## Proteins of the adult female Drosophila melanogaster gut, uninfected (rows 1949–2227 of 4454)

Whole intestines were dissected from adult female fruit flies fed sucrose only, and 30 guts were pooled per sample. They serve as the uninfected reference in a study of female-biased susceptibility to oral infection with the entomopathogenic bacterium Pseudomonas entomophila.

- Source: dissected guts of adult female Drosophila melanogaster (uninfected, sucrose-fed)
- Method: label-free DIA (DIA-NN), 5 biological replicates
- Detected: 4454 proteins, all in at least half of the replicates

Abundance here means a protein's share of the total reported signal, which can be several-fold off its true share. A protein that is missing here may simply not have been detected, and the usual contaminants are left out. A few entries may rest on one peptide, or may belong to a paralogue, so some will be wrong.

Gene	Protein	Share (ppm)
Svip	Uncharacterized protein, isoform A	45
Actbeta	Inhibin beta chain	45
mRpS31	28S ribosomal protein S31, mitochondrial	45
KCNQ	KCNQ potassium channel, isoform F	45
Ciz1	Ciz1 zinc finger protein, isoform A	45
PSMG1	Proteasome assembly chaperone 1	45
JYalpha	Sodium/potassium-transporting ATPase subunit alpha	45
Rrp5	rRNA biogenesis protein RRP5	45
Dmel\CG7702	LP06937p	45
DnaJ-1	DnaJ protein homolog 1	45
Sf3b3	Splicing factor 3B subunit 3	45
CG3107	Presequence protease, mitochondrial	45
Sccpdh1	AT14148p	45
Lrpprc2	EG:BACN32G11.3 protein	45
Dmel\CG17841	BcDNA.GH12326	44
cert	Ceramide transfer protein	44
Dmel\CG3097	RE43153p	44
Pfas	Phosphoribosylformylglycinamidine synthase	44
CG1307	Probable peptidyl-tRNA hydrolase 2	44
MFS16	Major facilitator superfamily transporter 16, isoform B	44
Trpml	SD02261p	44
Der-1	Derlin-1	44
Dmel\CG32023	GEO10720p1	44
Jheh2	Epoxide hydrolase	44
Surf6	Surfeit locus protein 6 homolog	44
Ccs	Superoxide dismutase	44
Pmi	Transmembrane protein 11 homolog, mitochondrial	44
CAH3	Carbonic anhydrase 3, isoform A	44
vnc	N-terminal amino-acid N(alpha)-acetyltransferase NatA	44
Brr2	U5 small nuclear ribonucleoprotein 200 kDa helicase	44
mt:ATPase8	ATP synthase protein 8	44
CG10417	Probable protein phosphatase CG10417	44
Tom6	GEO13367p1	44
Taz	Tafazzin	44
mEFG1	Elongation factor G, mitochondrial	44
Dsp1	High mobility group protein DSP1	44
GCC88	GRIP and coiled-coil domain containing 88 kDa	44
Rbcn-3A	Rabconnectin-3A	44
r-l	Uridine 5'-monophosphate synthase	44
Esyt2	Extended synaptotagmin-like protein 2, isoform C	44
Cul2	Cullin 2, isoform A	44
Wdfy2	LD41958p	44
Dmel\CG8545	LD11307p	44
Dmel\CG4806	LD27920p	44
Dmel\CG33635	Vesicle transport protein	44
LManIV	Alpha-mannosidase	44
Dmel\CG4239	GH25683p	44
mRpL3	Mitochondrial ribosomal protein L3	44
drk	Growth factor receptor-bound protein 2	44
Dbct	Dihydrolipoamide acetyltransferase component of pyruvate dehydrogenase complex	44
pdgy	Luciferin 4-monooxygenase	44
Syf2	Pre-mRNA-splicing factor Syf2	44
rg	Neurobeachin	43
Vps20	Vacuolar protein sorting 20, isoform A	43
BEST:GH22856	Glycogen debranching enzyme	43
lark	RNA-binding protein lark	43
Crag	DENN domain-containing protein Crag	43
CrebB	Cyclic AMP response element-binding protein B	43
Dmel\CG17292	GH01208p	43
cu	Nocturnin	43
Ccdc58	Protein MIX23	43
mip130	LD07342p	43
Dmel\CG31267	Peptidase S1 domain-containing protein	43
CG33169	Single-pass membrane and coiled-coil domain-containing protein 4 homolog	43
Dmel\CG31102	Uncharacterized protein, isoform B	43
Mms19	MMS19 nucleotide excision repair protein	43
Dmel\CG15715	Zinc finger protein 706	43
Flo1	Flotillin-1	43
cg	Combgap, isoform L	43
Dmel\CG11414	RING-type E3 ubiquitin transferase	43
Plap	Phospholipase A2 activator protein, isoform A	43
Dmel\CG14985	FI11682p	43
mRpS9	Mitochondrial ribosomal protein S9	43
U2A	Probable U2 small nuclear ribonucleoprotein A'	43
sip3	E3 ubiquitin-protein ligase HRD1	43
Tom70	FI03495p	43
AdipoR	Adiponectin receptor protein	42
Dmel\CG18327	Uncharacterized protein, isoform A	42
Dmel\CG14210	Coiled-coil domain-containing protein 86	42
Srp9	Signal recognition particle 9 kDa protein	42
cass	Apoptosis inhibitor 5 homolog	42
sdk	Protein sidekick	42
Fnta	Farnesyl transferase alpha, isoform A	42
Pmm2	Phosphomannomutase	42
Abp1	Drebrin-like protein	42
woc	Without children, isoform B	42
CSN3	COP9 signalosome complex subunit 3	42
mRpL47	Large ribosomal subunit protein uL29m	42
Ppox	Protoporphyrinogen oxidase	42
mRpL35	Large ribosomal subunit protein bL35m	42
SdhD	Succinate dehydrogenase [ubiquinone] cytochrome b small subunit, mitochondrial	42
Rat1	5'-3' exoribonuclease 2 homolog	42
l(1)10Bb	Protein BUD31 homolog	42
Ns1	Guanine nucleotide-binding protein-like 3 homolog	42
RnrL	Ribonucleoside-diphosphate reductase large subunit	42
Dmel\CG16787	FI07217p	42
Dmel\CG33301	Uncharacterized protein, isoform A	42
Hat1	Histone acetyltransferase type B catalytic subunit	42
p8	RH17958p	42
Prp3	Precursor RNA processing 3, isoform A	42
Syt4	FI18813p1	42
CG7639	SAM50-like protein CG7639	42
Gba1b	Glucosylceramidase	42
Prp39	Pre-mRNA-processing factor 39	42
DCTN1-p150	Dynactin subunit 1	42
Tmem126	Transmembrane protein 126	41
TotA	Protein Turandot A	41
CG1598	ATPase ASNA1 homolog	41
endos	Endosulfine, isoform A	41
CG8054	GH23453p	41
CG2159	GH16843p	41
Trabd	RE12073p	41
mRpL19	Large ribosomal subunit protein bL19m	41
HDAC1	Histone deacetylase HDAC1	41
Nrg	Neuroglian	41
dpy	Dumpy, isoform Q	41
U3-55K	LD17611p	41
CG4646	UPF0587 protein CG4646	41
Chchd3	Coiled-coil-helix-coiled-coil-helix domain containing 3	41
hyx	Hyrax	41
RIOK1	Serine/threonine-protein kinase RIO1	41
Dmel\CG34325	MIP06432p1	41
Dmel\CG10512	Uncharacterized protein, isoform A	41
BcDNA:LP07417	LP07417p	41
Dmel\CG3860	Oxysterol-binding protein	41
Daao2	D-amino acid oxidase 2, isoform A	41
exu	Maternal protein exuperantia	41
i207	FI20216p1	41
CG33091	Uncharacterized protein, isoform A	41
ras	Inosine-5'-monophosphate dehydrogenase	41
Rox8	FI04408p	41
NLaz	Neural lazarillo, isoform B	41
mbc	Myoblast city, isoform B	41
Dmel\CG18745	LP01847p	41
CG31035	WD repeat-containing protein 44	41
CG8858	Proteasome-associated protein ECM29 homolog	41
sgl	UDP-glucose 6-dehydrogenase	41
TrpRS-m	Tryptophan--tRNA ligase	41
Ranbp16	Ran-binding protein 16	41
Galphas	G protein alpha s subunit	41
Cpsf6	Cleavage and polyadenylation specificity factor subunit 6	41
Sep15	CG7484 protein	41
Dmel\CG1416	LD43819p	40
CROT	Carnitine O-octanoyltransferase, isoform A	40
Uba2	SUMO-activating enzyme subunit	40
Dmel\CG17272	Myosin-2 essential light chain	40
mRpS28	FI07234p	40
Sf3a1	Splicing factor 3A subunit 1	40
Ndf	Cytokine-like nuclear factor N-PAC	40
TpnC25D	GEO07854p1	40
Lasp	LIM and SH3 domain protein Lasp	40
Dmel\CG8323	RE38146p	40
Mov10	RNA helicase	40
ND-15	NADH dehydrogenase [ubiquinone] iron-sulfur protein 5	40
Ide	Insulin-degrading enzyme	40
Cdc5	Cell division cycle 5, isoform A	40
bark	Protein bark beetle	40
tws	Protein phosphatase PP2A 55 kDa regulatory subunit	40
GstD2	Glutathione S-transferase D2	40
Ppcs	Phosphopantothenoylcysteine synthetase, isoform C	40
Nup160	Nuclear pore complex protein Nup160 homolog	40
Marc	FI02892p	40
scrib	Protein lap4	40
Hip14	Palmitoyltransferase Hip14	40
Alg2	Alpha-1,3/1,6-mannosyltransferase ALG2	40
Dmel\CG15611	Uncharacterized protein, isoform A	40
Cys	Cystatin-like protein	40
Pka-C2	cAMP-dependent protein kinase catalytic subunit 2	40
Arp3	Actin-related protein 3	40
SMAP	FI20236p1	40
obe	Obelus	40
CysRS	Cysteine--tRNA ligase, cytoplasmic	40
CG30491;CG30495	NADP-retinol dehydrogenase	40
Dmel\CG12123	GH02722p	40
Kdm5	Lysine-specific demethylase 5	40
Rtf1	RNA polymerase-associated protein Rtf1	40
Prp8	Pre-mRNA processing factor 8	40
Strump	WASH complex subunit homolog 5	40
rngo	AT13091p	40
Mon1	Vacuolar fusion protein MON1 homolog	40
Tango2	Transport and Golgi organization protein 2	40
Art1	Arginine methyltransferase 1	40
BcDNA:LD22339	5'-deoxynucleotidase HDDC2	40
Mayo	Mayo	39
Sams	S-adenosylmethionine synthase	39
Tig	Tiggrin	39
pr	6-pyruvoyl tetrahydrobiopterin synthase	39
TpnC73F	Troponin C, isoform 3	39
l(2)gd1	Coiled-coil and C2 domain-containing protein 1-like	39
Urod	Uroporphyrinogen decarboxylase	39
Dmel\CG1582	Putative ATP-dependent RNA helicase DHX57	39
LSm7	U6 snRNA-associated Sm-like protein LSm7	39
Spn28F	Serpin 28F	39
mthl14	Probable G-protein coupled receptor Mth-like 14	39
asrij	OCIA domain-containing protein 1	39
Spg7	Paraplegin, isoform A	39
Dmel\CG10513	GH13495p	39
Prosalpha5	Proteasome subunit alpha type-5	39
Dmel\CG8665	10-formyltetrahydrofolate dehydrogenase	39
CG11134	Probable methylthioribulose-1-phosphate dehydratase	39
AGO1	Argonaute-1, isoform A	39
prc	Pericardin	39
mTor	Serine/threonine-protein kinase mTor	39
CG31879	LD45607p	39
Rbcn-3B	Rabconnectin-3B, isoform A	39
Sf3b2	LD45152p	39
SMC3	Structural maintenance of chromosomes protein	39
CT24026	Alpha-galactosidase	39
Dmel\CG31195	MIP05539p	39
RabGGTa	Geranylgeranyl transferase type-2 subunit alpha	39
l(1)G0196	Inositol hexakisphosphate and diphosphoinositol-pentakisphosphate kinase	39
Dmel\CG9784	Uncharacterized protein, isoform C	39
Dmel\CG5597	GH04238p	39
CC4	LD36501p	39
Ced-12	Ced-12	39
Dmel\CG11162	Fatty acid hydroxylase domain-containing protein	39
Dmel\CG11825	Uncharacterized protein, isoform C	39
Ctr1B	Copper transport protein	39
P5CDh1	Multifunctional fusion protein	39
CG7601	Dehydrogenase/reductase SDR family protein 7-like	39
BEST:GH11240	Bifunctional purine biosynthesis protein ATIC	39
Alp12	Alkaline phosphatase	38
Dmel\CG9706	Uncharacterized protein, isoform C	38
Mccc2	Probable methylcrotonoyl-CoA carboxylase beta chain, mitochondrial	38
Synj	Phosphoinositide 5-phosphatase	38
PIG-S	Phosphatidylinositol glycan anchor biosynthesis class S	38
Dif	Dorsal-related immunity factor Dif	38
trio	Trio, isoform A	38
CG5033	Ribosome biogenesis protein BOP1 homolog	38
mRpL24	Large ribosomal subunit protein uL24m	38
cno	Canoe, isoform E	38
Tango1	Transport and Golgi organization protein 1	38
Dmel\CG17691	2-oxoisovalerate dehydrogenase subunit beta, mitochondrial	38
AspRS-m	Aspartyl-tRNA synthetase, mitochondrial, isoform D	38
x16	Serine/arginine-rich splicing factor x16	38
BG:DS04929.1	Anoctamin	38
Dmel\CG7458	FI24011p1	38
Fs(2)Ket	Importin subunit beta	38
OXA1L	BcDNA.GH02220	38
cindr	CIN85 and CD2AP related, isoform J	38
Akt	RAC serine/threonine-protein kinase	38
ArfGAP3	ADP-ribosylation factor GTPase activating protein 3, isoform H	38
Dmel\CG6937	RRM domain-containing protein	38
CG9338	UPAR/Ly6 domain-containing protein CG9338	38
Vamp7	Vesicle-associated membrane protein 7	38
Dmel\CG5068	Protein phosphatase methylesterase 1	38
BcDNA:RE63412	E2 ubiquitin-conjugating enzyme	38
Arts	Artemis, isoform B	38
Hydr1	Alpha/beta hydrolase 1, isoform A	38
Hml	Hemolectin, isoform A	38
STUB1	RING-type E3 ubiquitin transferase	38
ClpP	ATP-dependent Clp protease proteolytic subunit	38
Dmel\CG15012	GEO04055p1	38
GAA1	Glycosylphosphatidylinositol anchor attachment 1	37
Glg1	Golgi complex-localized glycoprotein 1, isoform B	37
Obp99b	General odorant-binding protein 99b	37
Dmel\CG8064	GH01043p	37
Cyp4d8	Cytochrome P450 4d8	37
Snap24	Synaptosomal-associated protein	37
indra	Zinc finger protein indra	37
CG8446-RE	FI15274p1	37
Pus7	Pseudouridylate synthase 7 homolog	37
anon-WO0107627.3	RE46159p	37
hzg	Phosphatase Herzog	37
Src42A	Tyrosine-protein kinase Src42A	37
how	Protein held out wings	37
mRpL44	Mitochondrial ribosomal protein L44	37
Fmo-2	Flavin-containing monooxygenase	37
Dmel\CG1265	Solute carrier family 66 member 3	37
alpha-Est3	Alpha-Esterase-3, isoform A	37
Dmel\CG6830	RE03989p	37
Mul1	Mitochondrial E3 ubiquitin protein ligase 1	37
Plc21C	1-phosphatidylinositol 4,5-bisphosphate phosphodiesterase classes I and II	37
Sfxn2	Sideroflexin-2	37
cin	Molybdenum cofactor synthesis protein cinnamon	37
hiro	Retinoid-inducible serine carboxypeptidase	37
Acsf2	Medium-chain acyl-CoA ligase ACSF2, mitochondrial	37
AdSL	Adenylosuccinate lyase	37
Trs33	Trafficking protein particle complex subunit 6B	37